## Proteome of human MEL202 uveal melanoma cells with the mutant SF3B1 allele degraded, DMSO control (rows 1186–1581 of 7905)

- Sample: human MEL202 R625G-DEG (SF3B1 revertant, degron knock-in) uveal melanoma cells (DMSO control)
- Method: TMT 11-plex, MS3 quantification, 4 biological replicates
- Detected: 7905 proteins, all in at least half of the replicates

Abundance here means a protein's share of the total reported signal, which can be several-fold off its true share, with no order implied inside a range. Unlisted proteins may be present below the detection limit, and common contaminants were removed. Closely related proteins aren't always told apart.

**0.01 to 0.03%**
gene_name	protein_name
A0A096LPI6	Uncharacterized protein
AARS2	Alanine--tRNA ligase, mitochondrial
AASS	Alpha-aminoadipic semialdehyde synthase, mitochondrial
ABR	Active breakpoint cluster region-related protein
ACADM	Medium-chain specific acyl-CoA dehydrogenase, mitochondrial
ACBD3	Golgi resident protein GCP60
ACO1	Cytoplasmic aconitate hydratase
ACOT1	Acyl-coenzyme A thioesterase 1
ACSL3	Fatty acid CoA ligase Acsl3
ACTA2	Actin, aortic smooth muscle
ACTL6A	Actin-like protein 6A
ADH5	Alcohol dehydrogenase class-3
ADSL	Adenylosuccinate lyase
ALDH6A1	Methylmalonate-semialdehyde/malonate-semialdehyde dehydrogenase [acylating], mitochondrial
ANKS1A	Ankyrin repeat and SAM domain-containing protein 1A
ANP32E	Acidic leucine-rich nuclear phosphoprotein 32 family member E
ANXA11	Annexin A11
AP1M1	AP-1 complex subunit mu-1
APEH	Acylamino-acid-releasing enzyme
APOE	Apolipoprotein E
ARF6	ADP-ribosylation factor 6
ARHGAP17	Rho GTPase-activating protein 17
ARHGAP35	Rho GTPase-activating protein 35
ARHGDIA	Rho GDP-dissociation inhibitor 1
ARHGEF1	Rho guanine nucleotide exchange factor 1
ARHGEF10	Rho guanine nucleotide exchange factor 10
ARHGEF2	Rho guanine nucleotide exchange factor 2
ARIH1	E3 ubiquitin-protein ligase ARIH1
ARMC6	Armadillo repeat-containing protein 6
ARPC1B	Actin-related protein 2/3 complex subunit 1B
ARPC3	Actin-related protein 2/3 complex subunit 3
ARPC5	Actin-related protein 2/3 complex subunit 5
ASPSCR1	Tether containing UBX domain for GLUT4
ATAD3A	ATPase family AAA domain-containing protein 3A
ATM	Serine-protein kinase ATM
ATOX1	Copper transport protein ATOX1
ATP1B3	Sodium/potassium-transporting ATPase subunit beta-3
ATP5PO	ATP synthase peripheral stalk subunit OSCP, mitochondrial
ATP6V1B2	V-type proton ATPase subunit B, brain isoform
ATP6V1H	V-type proton ATPase subunit H
ATXN10	Ataxin-10
BAG2	BAG family molecular chaperone regulator 2
BCL2L13	Bcl-2-like protein 13
BLMH	Bleomycin hydrolase
BRD2	Bromodomain-containing protein 2
BRIX1	Ribosome biogenesis protein BRX1 homolog
BSG	Basigin
BTF3	Transcription factor BTF3
CBSL	Cystathionine beta-synthase-like protein
CBX1	Chromobox protein homolog 1
CCDC124	Coiled-coil domain-containing protein 124
CCDC22	Coiled-coil domain-containing protein 22
CCDC25	Coiled-coil domain-containing protein 25
CDK5RAP2	CDK5 regulatory subunit-associated protein 2
CDK5RAP3	CDK5 regulatory subunit-associated protein 3
CDKN2AIP	CDKN2A-interacting protein
CELF1	CUGBP Elav-like family member 1
CEP131	Centrosomal protein of 131 kDa
CHCHD3	MICOS complex subunit MIC19
CHD8	Chromodomain-helicase-DNA-binding protein 8
CHP1	Calcineurin B homologous protein 1
CIP2A	Protein CIP2A
CLASP2	CLIP-associating protein 2
CNP	2',3'-cyclic-nucleotide 3'-phosphodiesterase
COPS4	COP9 signalosome complex subunit 4
COTL1	Coactosin-like protein
CPNE1	Copine-1
CPOX	Oxygen-dependent coproporphyrinogen-III oxidase, mitochondrial
CPSF1	Cleavage and polyadenylation specificity factor subunit 1
CPSF2	Cleavage and polyadenylation specificity factor subunit 2
CPT2	Carnitine O-palmitoyltransferase 2, mitochondrial
CRK	Adapter molecule crk
CRKL	Crk-like protein
CRNKL1	Crooked neck-like protein 1
CROCC	Rootletin
CRYAB	Alpha-crystallin B chain
CRYZ	Quinone oxidoreductase
CSK	Tyrosine-protein kinase CSK
CSNK2A2	Casein kinase II subunit alpha'
CSPG4	Chondroitin sulfate proteoglycan 4
CSTB	Cystatin-B
CTNNB1	Catenin beta-1
CTPS1	CTP synthase 1
CTSB	Cathepsin B
CUL2	Cullin-2
CWF19L1	CWF19-like protein 1
CYB5R1	NADH-cytochrome b5 reductase 1
CYCS	Cytochrome c
CYP27A1	Sterol 26-hydroxylase, mitochondrial
DARS2	Aspartate--tRNA ligase, mitochondrial
DCTN2	Dynactin subunit 2
DDX47	Probable ATP-dependent RNA helicase DDX47
DDX54	ATP-dependent RNA helicase DDX54
DDX56	Probable ATP-dependent RNA helicase DDX56
DHX38	Pre-mRNA-splicing factor ATP-dependent RNA helicase PRP16
DIMT1	Dimethyladenosine transferase
DNAJB6	DnaJ homolog subfamily B member 6
DNAJC11	DnaJ homolog subfamily C member 11
DNAJC2	DnaJ homolog subfamily C member 2
DNAJC8	DnaJ homolog subfamily C member 8
DNAJC9	DnaJ homolog subfamily C member 9
DNTTIP2	Deoxynucleotidyltransferase terminal-interacting protein 2
DOCK1	Dedicator of cytokinesis protein 1
DPP3	Dipeptidyl peptidase 3
DSTN	Destrin
DYNC1I2	Cytoplasmic dynein 1 intermediate chain 2
ECI2	Enoyl-CoA delta isomerase 2
EDC4	Enhancer of mRNA-decapping protein 4
EFHD2	EF-hand domain-containing protein D2
EHMT1	Histone-lysine N-methyltransferase EHMT1
EIF1AX	Eukaryotic translation initiation factor 1A, X-chromosomal
EMD	Emerin
EML4	Echinoderm microtubule-associated protein-like 4
EP400	E1A-binding protein p400
EPB41	Protein 4.1
EPHX1	Epoxide hydrolase 1
ERAP1	Endoplasmic reticulum aminopeptidase 1
ERCC2	General transcription and DNA repair factor IIH helicase subunit XPD
ERO1A	ERO1-like protein alpha
ETFA	Electron transfer flavoprotein subunit alpha, mitochondrial
EXOC1	Exocyst complex component 1
EXOC4	Exocyst complex component 4
EXOC5	Exocyst complex component 5
FABP3	Fatty acid-binding protein, heart
FABP5	Fatty acid-binding protein 5
FAM83H	Protein FAM83H
FASTKD2	FAST kinase domain-containing protein 2, mitochondrial
FDXR	NADPH:adrenodoxin oxidoreductase, mitochondrial
FKBP9	Peptidyl-prolyl cis-trans isomerase FKBP9
FMNL2	Formin-like protein 2
FRYL	Protein furry homolog-like
FUBP3	Far upstream element-binding protein 3
GATAD2A	Transcriptional repressor p66-alpha
GBE1	1,4-alpha-glucan-branching enzyme
GINS4	DNA replication complex GINS protein SLD5
GNAS	Guanine nucleotide-binding protein G(s) subunit alpha isoforms XLas
GOLGA2	Golgin subfamily A member 2
GOT1	Aspartate aminotransferase, cytoplasmic
GPAT4	Glycerol-3-phosphate acyltransferase 4
GPATCH4	G patch domain-containing protein 4
GPRIN3	G protein-regulated inducer of neurite outgrowth 3
GRHPR	Glyoxylate reductase/hydroxypyruvate reductase
GTF3C2	General transcription factor 3C polypeptide 2
HACD3	Very-long-chain (3R)-3-hydroxyacyl-CoA dehydratase 3
HEXA	Beta-hexosaminidase subunit alpha
HIBCH	3-hydroxyisobutyryl-CoA hydrolase, mitochondrial
HIP1R	Huntingtin-interacting protein 1-related protein
HLTF	Helicase-like transcription factor
HMBS	Porphobilinogen deaminase
HMGA1	High mobility group protein HMG-I/HMG-Y
HMGB3	High mobility group protein B3
HMGCR	3-hydroxy-3-methylglutaryl-coenzyme A reductase
HMGN2	Non-histone chromosomal protein HMG-17
HNRNPAB	Heterogeneous nuclear ribonucleoprotein A/B
IGF2BP1	Insulin-like growth factor 2 mRNA-binding protein 1
IKBIP	Inhibitor of nuclear factor kappa-B kinase-interacting protein
IL1RAP	Interleukin-1 receptor accessory protein
IPO11	Importin-11
IST1	IST1 homolog
ITGAV	Integrin alpha-V
KANK1	KN motif and ankyrin repeat domain-containing protein 1
KDM1A	Lysine-specific histone demethylase 1A
KIF21A	Kinesin-like protein KIF21A
KIFC1	Kinesin-like protein KIFC1
KNOP1	Lysine-rich nucleolar protein 1
KPNA6	Importin subunit alpha-7
LACTB2	Endoribonuclease LACTB2
LAMC1	Laminin subunit gamma-1
LARP4	La-related protein 4
LASP1	LIM and SH3 domain protein 1
LOC102724159	Uncharacterized protein
LRPAP1	Alpha-2-macroglobulin receptor-associated protein
LYN	Tyrosine-protein kinase Lyn
MAGOHB	Protein mago nashi homolog 2
MAN2B1	Lysosomal alpha-mannosidase
MAPK1	Mitogen-activated protein kinase 1
MAT2A	S-adenosylmethionine synthase isoform type-2
MCMBP	Mini-chromosome maintenance complex-binding protein
ME2	NAD-dependent malic enzyme, mitochondrial
MEPCE	7SK snRNA methylphosphate capping enzyme
MLANA	Melanoma antigen recognized by T-cells 1
MMP14	Matrix metalloproteinase-14
MORF4L1	Mortality factor 4-like protein 1
MPDZ	Multiple PDZ domain protein
MPHOSPH10	U3 small nucleolar ribonucleoprotein protein MPP10
MPRIP	Myosin phosphatase Rho-interacting protein
MRPL37	Large ribosomal subunit protein mL37
MRPL39	Large ribosomal subunit protein mL39
MRPL4	Large ribosomal subunit protein uL4m
MRPL45	Large ribosomal subunit protein mL45
MRPL47	Large ribosomal subunit protein uL29m
MRPS15	Small ribosomal subunit protein uS15m
MSI2	RNA-binding protein Musashi homolog 2
MTIF2	Translation initiation factor IF-2, mitochondrial
MTR	Methionine synthase
MTX2	Metaxin-2
MYO1D	Unconventional myosin-Id
NAB2	NGFI-A-binding protein 2
NAPA	Alpha-soluble NSF attachment protein
NAPG	Gamma-soluble NSF attachment protein
NAV1	Neuron navigator 1
NAXE	NAD(P)H-hydrate epimerase
NCK1	SH2/SH3 adapter protein NCK1
NCOR2	Nuclear receptor corepressor 2
NDC1	Nucleoporin NDC1
NDC80	Kinetochore protein NDC80 homolog
NDUFA10	NADH dehydrogenase [ubiquinone] 1 alpha subcomplex subunit 10, mitochondrial
NDUFA9	NADH dehydrogenase [ubiquinone] 1 alpha subcomplex subunit 9, mitochondrial
NDUFAF2	NADH dehydrogenase [ubiquinone] 1 alpha subcomplex assembly factor 2
NDUFV2	NADH dehydrogenase [ubiquinone] flavoprotein 2, mitochondrial
NF1	Neurofibromin
NHERF1	Na(+)/H(+) exchange regulatory cofactor NHE-RF1
NIBAN2	Protein Niban 2
NIT2	Omega-amidase NIT2
NMD3	60S ribosomal export protein NMD3
NMT1	Glycylpeptide N-tetradecanoyltransferase 1
NOL6	Nucleolar protein 6
NOM1	Nucleolar MIF4G domain-containing protein 1
NUCKS1	Nuclear ubiquitous casein and cyclin-dependent kinase substrate 1
NUDT5	ADP-sugar pyrophosphatase
NUP50	Nuclear pore complex protein Nup50
OAT	Ornithine aminotransferase, mitochondrial
OGFOD1	Prolyl 3-hydroxylase OGFOD1
PAF1	RNA polymerase II-associated factor 1 homolog
PAPOLA	Poly(A) polymerase alpha
PCBP1	Poly(rC)-binding protein 1
PCNT	Pericentrin
PDCD4	Programmed cell death protein 4
PDCD5	Programmed cell death protein 5
PDCD6	Programmed cell death protein 6
PDIA5	Protein disulfide-isomerase A5
PDLIM1	PDZ and LIM domain protein 1
PDLIM5	PDZ and LIM domain protein 5
PEPD	Xaa-Pro dipeptidase
PI4KA	Phosphatidylinositol 4-kinase alpha
PIP4K2A	Phosphatidylinositol 5-phosphate 4-kinase type-2 alpha
PITPNA	Phosphatidylinositol transfer protein alpha isoform
PKN2	Serine/threonine-protein kinase N2
PLEKHA5	Pleckstrin homology domain-containing family A member 5
PLIN2	Perilipin-2
PLIN3	Perilipin-3
PLXNB2	Plexin-B2
PMEL	Melanocyte protein PMEL
PMPCB	Mitochondrial-processing peptidase subunit beta
POLD1	DNA polymerase delta catalytic subunit
POLDIP2	Polymerase delta-interacting protein 2
PPME1	Protein phosphatase methylesterase 1
PPP1CA	Serine/threonine-protein phosphatase PP1-alpha catalytic subunit
PPP1R10	Serine/threonine-protein phosphatase 1 regulatory subunit 10
PPP2CB	Serine/threonine-protein phosphatase 2A catalytic subunit beta isoform
PPP2R5D	Serine/threonine-protein phosphatase 2A 56 kDa regulatory subunit delta isoform
PPP4R3A	Serine/threonine-protein phosphatase 4 regulatory subunit 3A
PPWD1	Peptidylprolyl isomerase domain and WD repeat-containing protein 1
PRDX4	Peroxiredoxin-4
PRIM1	DNA primase small subunit
PRKAA1	5'-AMP-activated protein kinase catalytic subunit alpha-1
PRMT3	Protein arginine N-methyltransferase 3
PRMT5	Protein arginine N-methyltransferase 5
PRP4K	Serine/threonine-protein kinase PRP4 homolog
PRPF19	Pre-mRNA-processing factor 19
PRPF3	U4/U6 small nuclear ribonucleoprotein Prp3
PSMA4	Proteasome subunit alpha type-4
PSMA6	Proteasome subunit alpha type-6
PSMA7	Proteasome subunit alpha type-7
PSMB5	Proteasome subunit beta type-5
PSMD4	26S proteasome non-ATPase regulatory subunit 4
PSME2	Proteasome activator complex subunit 2
PSME4	Proteasome activator complex subunit 4
PTCD3	Small ribosomal subunit protein mS39
PTPN12	Tyrosine-protein phosphatase non-receptor type 12
PYCR1	Pyrroline-5-carboxylate reductase 1, mitochondrial
RAB11FIP1	Rab11 family-interacting protein 1
RAB14	Ras-related protein Rab-14
RAB1A	Ras-related protein Rab-1A
RAB32	Ras-related protein Rab-32
RAB35	Ras-related protein Rab-35
RAC1	Ras-related C3 botulinum toxin substrate 1
RAD23B	UV excision repair protein RAD23 homolog B
RAI1	Retinoic acid-induced protein 1
RANBP3	Ran-binding protein 3
RAP1B	Ras-related protein Rap-1b
RBM17	Splicing factor 45
RBM34	RNA-binding protein 34
RCN2	Reticulocalbin-2
REXO4	RNA exonuclease 4
RFC4	Replication factor C subunit 4
RHOT2	Mitochondrial Rho GTPase 2
RIPK1	Receptor-interacting serine/threonine-protein kinase 1
RMDN1	Regulator of microtubule dynamics protein 1
RNF40	E3 ubiquitin-protein ligase BRE1B
RNH1	Ribonuclease inhibitor
RPL19	Large ribosomal subunit protein eL19
RPL22	Large ribosomal subunit protein eL22
RPL36	Large ribosomal subunit protein eL36
RPS15	Small ribosomal subunit protein uS19
RRAGC	Ras-related GTP-binding protein C
RRP15	RRP15-like protein
RSF1	Remodeling and spacing factor 1
SAFB2	Scaffold attachment factor B2
SAMM50	Sorting and assembly machinery component 50 homolog
SBDS	Ribosome maturation protein SBDS
SCAF11	Protein SCAF11
SCYL2	SCY1-like protein 2
SERPINB6	Serpin B6
SETD2	Histone-lysine N-methyltransferase SETD2
SETMAR	Histone-lysine N-methyltransferase SETMAR
SETX	Probable helicase senataxin
SF1	Splicing factor 1
SFSWAP	Splicing factor, suppressor of white-apricot homolog
SH3BGRL	Adapter SH3BGRL
SHTN1	Shootin-1
SKIC2	Superkiller complex protein 2
SLC16A1	Monocarboxylate transporter 1
SLC1A5	Neutral amino acid transporter B(0)
SLC25A24	Mitochondrial adenyl nucleotide antiporter SLC25A24
SMARCA1	SWI/SNF-related matrix-associated actin-dependent regulator of chromatin subfamily A member 1
SMARCAD1	SWI/SNF-related matrix-associated actin-dependent regulator of chromatin subfamily A containing DEAD/H box 1
SMG1	Serine/threonine-protein kinase SMG1
SNRNP40	U5 small nuclear ribonucleoprotein 40 kDa protein
SNX5	Sorting nexin-5
SORBS1	Sorbin and SH3 domain-containing protein 1
SPECC1L	Cytospin-A
SPEN	Msx2-interacting protein
SPRYD4	SPRY domain-containing protein 4
SRFBP1	Serum response factor-binding protein 1
SRPRB	Signal recognition particle receptor subunit beta
SRSF6	Serine/arginine-rich splicing factor 6
SSR1	Translocon-associated protein subunit alpha
STAM2	Signal transducing adapter molecule 2
STAT3	Signal transducer and activator of transcription 3
STAT5A	Signal transducer and activator of transcription 5A
STRBP	Spermatid perinuclear RNA-binding protein
SUCLG1	Succinate--CoA ligase [ADP/GDP-forming] subunit alpha, mitochondrial
SUGP1	SURP and G-patch domain-containing protein 1
SUN1	SUN domain-containing protein 1
SYAP1	Synapse-associated protein 1
TACC3	Transforming acidic coiled-coil-containing protein 3
TAOK3	Serine/threonine-protein kinase TAO3
TARDBP	TAR DNA-binding protein 43
TATDN1	Deoxyribonuclease TATDN1
TBC1D4	TBC1 domain family member 4
TBCE	Tubulin-specific chaperone E
TBRG4	FAST kinase domain-containing protein 4
THOC1	THO complex subunit 1
THOP1	Thimet oligopeptidase
TK1	Thymidine kinase, cytosolic
TLN2	Talin-2
TM9SF2	Transmembrane 9 superfamily member 2
TMED10	Transmembrane emp24 domain-containing protein 10
TMEM214	Transmembrane protein 214
TMOD3	Tropomodulin-3
TMX1	Thioredoxin-related transmembrane protein 1
TOR1AIP1	Torsin-1A-interacting protein 1
TRIP12	E3 ubiquitin-protein ligase TRIP12
TSFM	Elongation factor Ts, mitochondrial
TSNAX	Translin-associated protein X
TUBB2B	Tubulin beta-2B chain
TUBGCP2	Gamma-tubulin complex component 2
TWF1	Twinfilin-1
UACA	Uveal autoantigen with coiled-coil domains and ankyrin repeats
UAP1L1	UDP-N-acetylhexosamine pyrophosphorylase-like protein 1
UBE2I	SUMO-conjugating enzyme UBC9
UBE2M	NEDD8-conjugating enzyme Ubc12
UFL1	E3 UFM1-protein ligase 1
UGDH	UDP-glucose 6-dehydrogenase
UMPS	Uridine 5'-monophosphate synthase
UQCRFS1	Cytochrome b-c1 complex subunit Rieske, mitochondrial
URB1	Nucleolar pre-ribosomal-associated protein 1
USP10	Ubiquitin carboxyl-terminal hydrolase 10
USP24	Ubiquitin carboxyl-terminal hydrolase 24
USP36	Ubiquitin carboxyl-terminal hydrolase 36
USP39	Ubiquitin carboxyl-terminal hydrolase 39
USP47	Ubiquitin carboxyl-terminal hydrolase 47
USP48	Ubiquitin carboxyl-terminal hydrolase 48
UTP15	U3 small nucleolar RNA-associated protein 15 homolog
UTP25	U3 small nucleolar RNA-associated protein 25 homolog
UTP4	U3 small nucleolar RNA-associated protein 4 homolog
UTP6	U3 small nucleolar RNA-associated protein 6 homolog
VLDLR	Very low-density lipoprotein receptor
VPS41	Vacuolar protein sorting-associated protein 41 homolog
VRK1	Serine/threonine-protein kinase VRK1
WAPL	Wings apart-like protein homolog
WDR12	Ribosome biogenesis protein WDR12
WDR82	WD repeat-containing protein 82
WRN	Bifunctional 3'-5' exonuclease/ATP-dependent helicase WRN
XAB2	Pre-mRNA-splicing factor SYF1
XPOT	Exportin-T
YBX1	Y-box-binding protein 1
YWHAB	14-3-3 protein beta/alpha
ZC3H13	Zinc finger CCCH domain-containing protein 13
ZC3H14	Zinc finger CCCH domain-containing protein 14
ZC3H15	Zinc finger CCCH domain-containing protein 15
ZC3H18	Zinc finger CCCH domain-containing protein 18
ZCCHC8	Zinc finger CCHC domain-containing protein 8
ZMYM2	Zinc finger MYM-type protein 2
ZZEF1	Zinc finger ZZ-type and EF-hand domain-containing protein 1